TG 18:1_30:2

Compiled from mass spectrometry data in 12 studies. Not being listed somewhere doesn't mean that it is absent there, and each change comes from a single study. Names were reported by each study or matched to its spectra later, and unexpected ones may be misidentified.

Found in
• blood plasma (Homo sapiens) | 4 studies
• blood serum (Homo sapiens) | 1 study
• umbilical cord blood plasma (Homo sapiens) | 1 study
• MCF-7 cells (Homo sapiens) | 1 study
• T-47D cells (Homo sapiens) | 1 study
• A549 cells (Homo sapiens) | 1 study
• blood plasma (Mus musculus) | 1 study
• liver (Mus musculus) | 1 study
• white adipose tissue (Myotis lucifugus) | 1 study

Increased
• long-chain triglyceride ketogenic diet vs control diet [plasma of mice bearing A375 human melanoma xenografts]: 3.1-fold (n=11)
• LCT-MCT ketogenic diet vs control diet [plasma of mice bearing A375 human melanoma xenografts]: 2.9-fold (n=10)
• long-chain triglyceride ketogenic diet vs control diet [plasma of mice bearing WM3000 human melanoma xenografts]: 7.3-fold (n=12)
• LCT-MCT ketogenic diet vs control diet [plasma of mice bearing WM3000 human melanoma xenografts]: 8.4-fold (n=12); this study has 2 more such comparisons
• TLR3 ligand (48 h) vs no ligand, both preloaded with acetylated LDL [bone marrow-derived macrophages from male C57BL/6J mice]: quantified only in TLR3 + AcLDL (n=4)
• TLR4 ligand (48 h) vs no ligand, both preloaded with acetylated LDL [bone marrow-derived macrophages from male C57BL/6J mice]: quantified only in TLR4 + AcLDL (n=4)
• TLR7 ligand (48 h) vs no ligand, both preloaded with acetylated LDL [bone marrow-derived macrophages from male C57BL/6J mice]: quantified only in TLR7 + AcLDL (n=4)

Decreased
• chronic 10% CCl4 vs olive oil control [liver of adult male mice]: 1.6-fold (n=6)
• giredestrant (1 nM, 7 days) vs DMSO [human MCF-7 breast cancer cells]: 1.6-fold (n=4)
• palbociclib (200 nM, 7 days) vs DMSO [human MCF-7 breast cancer cells]: 2.1-fold (n=4)
• giredestrant plus palbociclib (7 days) vs DMSO [human T-47D breast cancer cells]: 2.7-fold (n=4)